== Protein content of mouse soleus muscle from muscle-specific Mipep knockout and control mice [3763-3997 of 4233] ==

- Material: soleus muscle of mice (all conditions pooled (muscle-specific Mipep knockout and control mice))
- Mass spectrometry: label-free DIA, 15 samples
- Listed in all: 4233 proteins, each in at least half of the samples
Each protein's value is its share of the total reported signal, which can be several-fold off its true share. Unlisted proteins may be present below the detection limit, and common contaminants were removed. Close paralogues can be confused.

Clec11a (C-type lectin domain family 11 member A) [O88200]: 3.4 ppm; Mrpl54 (Large ribosomal subunit protein mL54) [Q9CPW3]: 3.4 ppm; Chmp7 (Charged multivesicular body protein 7) [Q8R1T1]: 3.4 ppm; Gopc (Golgi-associated PDZ and coiled-coil motif-containing protein) [Q8BH60]: 3.4 ppm; Exosc3 (Exosome complex component RRP40) [Q7TQK4]: 3.4 ppm; Pofut1 (GDP-fucose protein O-fucosyltransferase 1) [Q91ZW2]: 3.4 ppm; Eif4e3 (Eukaryotic translation initiation factor 4E type 3) [Q9DBB5]: 3.4 ppm; Rigi (Antiviral innate immune response receptor RIG-I) [Q6Q899]: 3.4 ppm; Lmf2 (Lipase maturation factor 2) [Q8C3X8]: 3.4 ppm; Cybc1 (Cytochrome b-245 chaperone 1) [Q3TYS2]: 3.4 ppm; Smpd1 (Sphingomyelin phosphodiesterase) [Q04519]: 3.4 ppm; Gtpbp4 (GTP-binding protein 4) [Q99ME9]: 3.3 ppm; Ctf1 (Cardiotrophin-1) [Q60753]: 3.3 ppm; Trub2 (Pseudouridylate synthase TRUB2, mitochondrial) [Q91WG3]: 3.3 ppm; Cnst (Consortin) [Q8CBC4]: 3.3 ppm; Nrm (Nurim) [Q8VC65]: 3.3 ppm; Pkn2 (Serine/threonine-protein kinase N2) [Q8BWW9]: 3.3 ppm; Kti12 (Protein KTI12 homolog) [Q9D1R2]: 3.3 ppm; Itgam (Integrin alpha-M) [P05555]: 3.3 ppm; Txnrd3 (Thioredoxin reductase 3) [Q99MD6]: 3.3 ppm; Cd59a (CD59A glycoprotein) [O55186]: 3.3 ppm; Nup133 (Nuclear pore complex protein Nup133) [Q8R0G9]: 3.3 ppm; Faf2 (FAS-associated factor 2) [Q3TDN2]: 3.3 ppm; Dennd4c (DENN domain-containing protein 4C) [A6H8H2]: 3.3 ppm.
Nfkb1 (Nuclear factor NF-kappa-B p105 subunit) [P25799]: 3.3 ppm; Shank3 (SH3 and multiple ankyrin repeat domains protein 3) [Q4ACU6]: 3.3 ppm; Igfals (Insulin-like growth factor-binding protein complex acid labile subunit) [P70389]: 3.2 ppm; Rgs10 (Regulator of G-protein signaling 10) [Q9CQE5]: 3.2 ppm; Fbp1 (Fructose-1,6-bisphosphatase 1) [Q9QXD6]: 3.2 ppm; Ppt2 (Lysosomal thioesterase PPT2) [O35448]: 3.2 ppm; Caskin2 (Caskin-2) [Q8VHK1]: 3.2 ppm; Nup88 (Nuclear pore complex protein Nup88) [Q8CEC0]: 3.2 ppm; Pex7 (Peroxisomal targeting signal 2 receptor) [P97865]: 3.2 ppm; Gabpa (GA-binding protein alpha chain) [Q00422]: 3.2 ppm; Fundc1 (FUN14 domain-containing protein 1) [Q9DB70]: 3.2 ppm; Lyrm9 (LYR motif-containing protein 9) [Q3UN90]: 3.2 ppm; F13b (Coagulation factor XIII B chain) [Q07968]: 3.2 ppm; Dhx32 (Putative pre-mRNA-splicing factor ATP-dependent RNA helicase DHX32) [Q8BZS9]: 3.2 ppm; Ric8a (Chaperone Ric-8A) [Q3TIR3]: 3.2 ppm; Usp19 (Ubiquitin carboxyl-terminal hydrolase 19) [Q3UJD6]: 3.2 ppm; Nup160 (Nuclear pore complex protein Nup160) [Q9Z0W3]: 3.2 ppm; C1qc (Complement C1q subcomponent subunit C) [Q02105]: 3.2 ppm; Prkra (Interferon-inducible double-stranded RNA-dependent protein kinase activator A) [Q9WTX2]: 3.2 ppm; Exosc7 (Exosome complex exonuclease RRP42) [Q9D0M0]: 3.2 ppm; Trappc11 (Trafficking protein particle complex subunit 11) [B2RXC1]: 3.2 ppm; Iap (IgE-binding protein) [P03975]: 3.2 ppm; Plrg1 (Pleiotropic regulator 1) [Q922V4]: 3.1 ppm; Focad (Focadhesin) [A2AKG8]: 3.1 ppm.
Arap1 (Arf-GAP with Rho-GAP domain, ANK repeat and PH domain-containing protein 1) [Q4LDD4]: 3.1 ppm; Rmc1 (Regulator of MON1-CCZ1 complex) [Q8VC42]: 3.1 ppm; Ttc9 (Tetratricopeptide repeat protein 9A) [Q3V038]: 3.1 ppm; Ubr1 (E3 ubiquitin-protein ligase UBR1) [O70481]: 3.1 ppm; Smoc2 (SPARC-related modular calcium-binding protein 2) [Q8CD91]: 3.1 ppm; Cdkn2aip (CDKN2A-interacting protein) [Q8BI72]: 3.1 ppm; Dus3l (tRNA-dihydrouridine(47) synthase [NAD(P)(+)]-like) [Q91XI1]: 3.1 ppm; Dnajc1 (DnaJ homolog subfamily C member 1) [Q61712]: 3.1 ppm; Gde1 (Glycerophosphodiester phosphodiesterase 1) [Q9JL56]: 3.1 ppm; Trex1 (Three-prime repair exonuclease 1) [Q91XB0]: 3.1 ppm; Mettl15 (12S rRNA N(4)-cytidine methyltransferase METTL15) [Q9DCL4]: 3.1 ppm; Top3b (DNA topoisomerase 3-beta-1) [Q9Z321]: 3.1 ppm; Strn4/Strn3 (Striatin-4) [P58404]: 3 ppm; Rprd2 (Regulation of nuclear pre-mRNA domain-containing protein 2) [Q6NXI6]: 3 ppm; Dnajc25 (DnaJ homolog subfamily C member 25) [A2ALW5]: 3 ppm; Nemf (Ribosome quality control complex subunit NEMF) [Q8CCP0]: 3 ppm; Erc1 (ELKS/Rab6-interacting/CAST family member 1) [Q99MI1]: 3 ppm; Ppfibp1 (Liprin-beta-1) [Q8C8U0]: 3 ppm; Hectd3 (E3 ubiquitin-protein ligase HECTD3) [Q3U487]: 3 ppm; Dnajc10 (DnaJ homolog subfamily C member 10) [Q9DC23]: 3 ppm; Vps35l (VPS35 endosomal protein-sorting factor-like) [Q8BWQ6]: 2.9 ppm; Nucb2 (Nucleobindin-2) [P81117]: 2.9 ppm; Tmem245 (Transmembrane protein 245) [B1AZA5]: 2.9 ppm; Rbm15 (RNA-binding protein 15) [Q0VBL3]: 2.9 ppm.
Gucy1a1 (Guanylate cyclase soluble subunit alpha-1) [Q9ERL9]: 2.9 ppm; Trabd (TraB domain-containing protein) [Q99JY4]: 2.9 ppm; Psmg2 (Proteasome assembly chaperone 2) [Q9EST4]: 2.9 ppm; Bysl (Bystin) [O54825]: 2.9 ppm; Prmt7 (Protein arginine N-methyltransferase 7) [Q922X9]: 2.9 ppm; Slc25a33 (Solute carrier family 25 member 33) [Q3TZX3]: 2.9 ppm; Ncbp1 (Nuclear cap-binding protein subunit 1) [Q3UYV9]: 2.9 ppm; Cdc37l1 (Hsp90 co-chaperone Cdc37-like 1) [Q9CZP7]: 2.9 ppm; Dph1 (2-(3-amino-3-carboxypropyl)histidine synthase subunit 1) [Q5NCQ5]: 2.9 ppm; Lrrc30 (Leucine-rich repeat-containing protein 30) [Q3UV48]: 2.9 ppm; Ankrd28 (Serine/threonine-protein phosphatase 6 regulatory ankyrin repeat subunit A) [Q505D1]: 2.9 ppm; Alpk2 (Alpha-protein kinase 2) [Q91ZB0]: 2.9 ppm; Scamp1 (Secretory carrier-associated membrane protein 1) [Q8K021]: 2.9 ppm; Tcp11l2 (T-complex protein 11-like protein 2) [Q8K1H7]: 2.9 ppm; Pelo (Protein pelota homolog) [Q80X73]: 2.9 ppm; Pde4dip (Myomegalin) [Q80YT7]: 2.9 ppm; Iglc2 (Ig lambda-2 chain C region) [P01844]: 2.8 ppm; Syne3 (Nesprin-3) [Q4FZC9]: 2.8 ppm; Anxa8 (Annexin A8) [O35640]: 2.8 ppm; Pggt1b (Geranylgeranyl transferase type-1 subunit beta) [Q8BUY9]: 2.8 ppm; Pik3ca (Phosphatidylinositol 4,5-bisphosphate 3-kinase catalytic subunit alpha isoform) [P42337]: 2.8 ppm; Commd10 (COMM domain-containing protein 10) [Q8JZY2]: 2.8 ppm; Csnk1g3 (Casein kinase I isoform gamma-3) [Q8C4X2]: 2.8 ppm; Slc25a19 (Mitochondrial thiamine pyrophosphate carrier) [Q9DAM5]: 2.8 ppm.
Serpinb8 (Serpin B8) [O08800]: 2.8 ppm; Wwp1 (NEDD4-like E3 ubiquitin-protein ligase WWP1) [Q8BZZ3]: 2.8 ppm; Oard1 (ADP-ribose glycohydrolase OARD1) [Q8R5F3]: 2.8 ppm; Vps51 (Vacuolar protein sorting-associated protein 51 homolog) [Q3UVL4]: 2.8 ppm; Nufip2 (FMR1-interacting protein NUFIP2) [Q5F2E7]: 2.8 ppm; Dpp7 (Dipeptidyl peptidase 2) [Q9ET22]: 2.8 ppm; Lig3 (DNA ligase 3) [P97386]: 2.8 ppm; Mtrf1 (Peptide chain release factor 1, mitochondrial) [Q8K126]: 2.8 ppm; Srpx (Sushi-repeat-containing protein SRPX) [Q9R0M3]: 2.7 ppm; Bicd2 (Protein bicaudal D homolog 2) [Q921C5]: 2.7 ppm; Rasa4 (Ras GTPase-activating protein 4) [Q6PFQ7]: 2.7 ppm; Agfg2 (Arf-GAP domain and FG repeat-containing protein 2) [Q80WC7]: 2.7 ppm; Rad21 (Double-strand-break repair protein rad21 homolog) [Q61550]: 2.7 ppm; Timp2 (Metalloproteinase inhibitor 2) [P25785]: 2.7 ppm; Bud31 (Protein BUD31 homolog) [Q6PGH1]: 2.7 ppm; Rab28 (Ras-related protein Rab-28) [Q99KL7]: 2.7 ppm; Fcer1g (High affinity immunoglobulin epsilon receptor subunit gamma) [P20491]: 2.7 ppm; Rac2 (Ras-related C3 botulinum toxin substrate 2) [Q05144]: 2.7 ppm; Phlda3 (Pleckstrin homology-like domain family A member 3) [Q9WV95]: 2.7 ppm; Hdac2 (Histone deacetylase 2) [P70288]: 2.7 ppm; Tbc1d22a (TBC1 domain family member 22A) [Q8R5A6]: 2.7 ppm; Ranbp10 (Ran-binding protein 10) [Q6VN19]: 2.7 ppm; C1qb (Complement C1q subcomponent subunit B) [P14106]: 2.7 ppm; Crot (Peroxisomal carnitine O-octanoyltransferase) [Q9DC50]: 2.7 ppm.
Polr2l (DNA-directed RNA polymerases I, II, and III subunit RPABC5) [P62876]: 2.7 ppm; Arhgap10 (Rho GTPase-activating protein 10) [Q6Y5D8]: 2.7 ppm; Raver1 (Ribonucleoprotein PTB-binding 1) [Q9CW46]: 2.7 ppm; Slc25a26 (Mitochondrial S-adenosylmethionine carrier protein) [Q5U680]: 2.7 ppm; Clcn7 (H(+)/Cl(-) exchange transporter 7) [O70496]: 2.6 ppm; Fkbp7 (Peptidyl-prolyl cis-trans isomerase FKBP7) [O54998]: 2.6 ppm; Psmb9 (Proteasome subunit beta type-9) [P28076]: 2.6 ppm; Gsdmd (Gasdermin-D) [Q9D8T2]: 2.6 ppm; Ccdc50 (Coiled-coil domain-containing protein 50) [Q810U5]: 2.6 ppm; Mme (Neprilysin) [Q61391]: 2.6 ppm; Birc6 (Dual E2 ubiquitin-conjugating enzyme/E3 ubiquitin-protein ligase BIRC6) [O88738]: 2.6 ppm; Mms19 (MMS19 nucleotide excision repair protein homolog) [Q9D071]: 2.6 ppm; Acbd5 (Acyl-CoA-binding domain-containing protein 5) [Q5XG73]: 2.6 ppm; Sh3bgrl2 (SH3 domain-binding glutamic acid-rich-like protein 2) [Q8BG73]: 2.6 ppm; Ubl3 (Ubiquitin-like protein 3) [Q9Z2M6]: 2.6 ppm; Fam177a1 (Protein FAM177A1) [Q8BR63]: 2.6 ppm; Prkar2b (cAMP-dependent protein kinase type II-beta regulatory subunit) [P31324]: 2.6 ppm; Ces1f (Carboxylesterase 1F) [Q91WU0]: 2.6 ppm; Ngp (Neutrophilic granule protein) [O08692]: 2.6 ppm; Rela (Transcription factor p65) [Q04207]: 2.6 ppm; Prpf3 (U4/U6 small nuclear ribonucleoprotein Prp3) [Q922U1]: 2.6 ppm; Irf2bpl (Probable E3 ubiquitin-protein ligase IRF2BPL) [Q8K3X4]: 2.6 ppm; Pigt (GPI-anchor transamidase component PIGT) [Q8BXQ2]: 2.6 ppm; Cdc73 (Parafibromin) [Q8JZM7]: 2.6 ppm.
Fbxo30 (F-box only protein 30) [Q8BJL1]: 2.6 ppm; Fuom (Fucose mutarotase) [Q8R2K1]: 2.6 ppm; Kras (GTPase KRas) [P32883]: 2.6 ppm; Ptpn6 (Tyrosine-protein phosphatase non-receptor type 6) [P29351]: 2.5 ppm; Rnf170 (E3 ubiquitin-protein ligase RNF170) [Q8CBG9]: 2.5 ppm; Mical1 ([F-actin]-monooxygenase MICAL1) [Q8VDP3]: 2.5 ppm; Tgoln1/Tgoln2 (Trans-Golgi network integral membrane protein 1) [Q62313]: 2.5 ppm; Ociad2 (OCIA domain-containing protein 2) [Q9D8W7]: 2.5 ppm; Plvap (Plasmalemma vesicle-associated protein) [Q91VC4]: 2.5 ppm; Prmt9 (Protein arginine N-methyltransferase 9) [Q3U3W5]: 2.5 ppm; Fam20b (Glycosaminoglycan xylosylkinase) [Q8VCS3]: 2.5 ppm; Rab22a (Ras-related protein Rab-22A) [P35285]: 2.5 ppm; Rnf181 (E3 ubiquitin-protein ligase RNF181) [Q9CY62]: 2.5 ppm; Psme3ip1 (PSME3-interacting protein) [Q91WE2]: 2.5 ppm; Cdc42ep1 (Cdc42 effector protein 1) [Q91W92]: 2.5 ppm; Septin10 (Septin-10) [Q8C650]: 2.5 ppm; Mbd2 (Methyl-CpG-binding domain protein 2) [Q9Z2E1]: 2.5 ppm; Alg11 (GDP-Man:Man(3)GlcNAc(2)-PP-Dol alpha-1,2-mannosyltransferase) [Q3TZM9]: 2.5 ppm; Otud7b (OTU domain-containing protein 7B) [B2RUR8]: 2.5 ppm; Ptp4a2 (Protein tyrosine phosphatase type IVA 2) [O70274]: 2.5 ppm; Mtrex (Exosome RNA helicase MTR4) [Q9CZU3]: 2.5 ppm; Nudcd3 (NudC domain-containing protein 3) [Q8R1N4]: 2.4 ppm; Ap3m1 (AP-3 complex subunit mu-1) [Q9JKC8]: 2.4 ppm; Prpf4 (U4/U6 small nuclear ribonucleoprotein Prp4) [Q9DAW6]: 2.4 ppm.
Vps41 (Vacuolar protein sorting-associated protein 41 homolog) [Q5KU39]: 2.4 ppm; Fyttd1 (UAP56-interacting factor) [Q91Z49]: 2.4 ppm; Dapk2 (Death-associated protein kinase 2) [Q8VDF3]: 2.4 ppm; Mospd2 (Motile sperm domain-containing protein 2) [Q9CWP6]: 2.4 ppm; Deptor (DEP domain-containing mTOR-interacting protein) [Q570Y9]: 2.4 ppm; Ankrd13a (Ankyrin repeat domain-containing protein 13A) [Q80UP5]: 2.4 ppm; Sdf4 (45 kDa calcium-binding protein) [Q61112]: 2.4 ppm; Nt5e (5'-nucleotidase) [Q61503]: 2.4 ppm; Tbl1xr1/Tbl1x (F-box-like/WD repeat-containing protein TBL1XR1) [Q8BHJ5]: 2.4 ppm; Ankh (Mineralization regulator ANKH) [Q9JHZ2]: 2.4 ppm; Ifrd1 (Interferon-related developmental regulator 1) [P19182]: 2.4 ppm; Q0VG49 (Uncharacterized protein C15orf61 homolog): 2.4 ppm; Seh1l (Nucleoporin SEH1) [Q8R2U0]: 2.4 ppm; Slc25a32 (Solute carrier family 25 member 32) [Q8BMG8]: 2.4 ppm; Snap47 (Synaptosomal-associated protein 47) [Q8R570]: 2.4 ppm; Plpp1 (Phospholipid phosphatase 1) [Q61469]: 2.4 ppm; Nxf1 (Nuclear RNA export factor 1) [Q99JX7]: 2.4 ppm; Dnajc28 (DnaJ homolog subfamily C member 28) [Q8VCE1]: 2.4 ppm; Chid1 (Chitinase domain-containing protein 1) [Q922Q9]: 2.3 ppm; Rab4b (Ras-related protein Rab-4B) [Q91ZR1]: 2.3 ppm; Cep68 (Centrosomal protein of 68 kDa) [Q8C0D9]: 2.3 ppm; Ece1 (Endothelin-converting enzyme 1) [Q4PZA2]: 2.3 ppm; Tmem160 (Transmembrane protein 160) [Q9D938]: 2.3 ppm; Saraf (Store-operated calcium entry-associated regulatory factor) [Q8R3Q0]: 2.3 ppm.
L1cam (Neural cell adhesion molecule L1) [P11627]: 2.3 ppm; Matn2 (Matrilin-2) [O08746]: 2.3 ppm; Traf6 (TNF receptor-associated factor 6) [P70196]: 2.3 ppm; C2cd2 (C2 domain-containing protein 2) [E9Q3C1]: 2.3 ppm; Rbsn (Rabenosyn-5) [Q80Y56]: 2.3 ppm; Lipt1 (Lipoyl amidotransferase LIPT1, mitochondrial) [Q8VCM4]: 2.3 ppm; Mfap1a/Mfap1b (Microfibrillar-associated protein 1A) [C0HKD8]: 2.3 ppm; Pgm2l1 (Glucose 1,6-bisphosphate synthase) [Q8CAA7]: 2.3 ppm; Kif21a (Kinesin-like protein KIF21A) [Q9QXL2]: 2.3 ppm; Rrm1 (Ribonucleoside-diphosphate reductase large subunit) [P07742]: 2.3 ppm; Serac1 (Protein SERAC1) [Q3U213]: 2.3 ppm; Dusp22 (Dual specificity protein phosphatase 22) [Q99N11]: 2.3 ppm; Aaas (Aladin) [P58742]: 2.3 ppm; Neurl2 (Neuralized-like protein 2) [Q9D0S4]: 2.3 ppm; Serf2 (Small EDRK-rich factor 2) [P84102]: 2.3 ppm; Jak1 (Tyrosine-protein kinase JAK1) [P52332]: 2.3 ppm; Arhgef2 (Rho guanine nucleotide exchange factor 2) [Q60875]: 2.3 ppm; Lrch3 (DISP complex protein LRCH3) [Q8BVU0]: 2.3 ppm; Drp2 (Dystrophin-related protein 2) [Q05AA6]: 2.3 ppm; Agbl1 (Cytosolic carboxypeptidase 4) [Q09M05]: 2.2 ppm; Mocs2 (Molybdopterin synthase catalytic subunit) [Q9Z223]: 2.2 ppm; Cers2 (Ceramide synthase 2) [Q924Z4]: 2.2 ppm; Castor2 (Cytosolic arginine sensor for mTORC1 subunit 2) [Q8CAB8]: 2.2 ppm; Ankle2 (Ankyrin repeat and LEM domain-containing protein 2) [Q6P1H6]: 2.2 ppm.
Ube3c (Ubiquitin-protein ligase E3C) [Q80U95]: 2.2 ppm; Mcrip2 (MAPK regulated corepressor interacting protein 2) [Q9CQB2]: 2.2 ppm; Ythdf2 (YTH domain-containing family protein 2) [Q91YT7]: 2.2 ppm; Urgcp (Up-regulator of cell proliferation) [Q5NCI0]: 2.2 ppm; Papss2 (Bifunctional 3'-phosphoadenosine 5'-phosphosulfate synthase 2) [O88428]: 2.1 ppm; Ptprc (Receptor-type tyrosine-protein phosphatase C) [P06800]: 2.1 ppm; Baz1b (Tyrosine-protein kinase BAZ1B) [Q9Z277]: 2.1 ppm; Apbb1ip (Amyloid beta A4 precursor protein-binding family B member 1-interacting protein) [Q8R5A3]: 2.1 ppm; Arhgap24 (Rho GTPase-activating protein 24) [Q8C4V1]: 2.1 ppm; Rrm2b (Ribonucleoside-diphosphate reductase subunit M2 B) [Q6PEE3]: 2.1 ppm; Eng (Endoglin) [Q63961]: 2.1 ppm; Abca8b (ABC-type organic anion transporter ABCA8B) [Q8K440]: 2.1 ppm; Dock9 (Dedicator of cytokinesis protein 9) [Q8BIK4]: 2.1 ppm; C1qtnf5 (Complement C1q tumor necrosis factor-related protein 5) [Q8K479]: 2.1 ppm; Ttc27 (Tetratricopeptide repeat protein 27) [Q8CD92]: 2.1 ppm; Zbtb20 (Zinc finger and BTB domain-containing protein 20) [Q8K0L9]: 2.1 ppm; Dnajc2 (DnaJ homolog subfamily C member 2) [P54103]: 2.1 ppm; Lemd3 (Inner nuclear membrane protein Man1) [Q9WU40]: 2 ppm; Emilin2 (EMILIN-2) [Q8K482]: 2 ppm.